Title: Uncharacterized protein (NVIE_025170) in Nitrososphaera viennensis

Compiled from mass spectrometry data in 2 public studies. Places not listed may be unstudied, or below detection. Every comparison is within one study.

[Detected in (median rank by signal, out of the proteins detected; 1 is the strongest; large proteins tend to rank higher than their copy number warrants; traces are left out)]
- cultured cells [no. 150 of 1100 (2 studies, 88 to 210)]

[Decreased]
- Nitrososphaera viennensis strain EN76 cultures; 0.1 mM vs 2 mM inorganic carbon, with catalase: 1.8-fold (n=9)
- Nitrososphaera viennensis strain EN76 cultures; 0 mM vs 0.25 mM inorganic carbon, with pyruvate: 1.6-fold (n=5)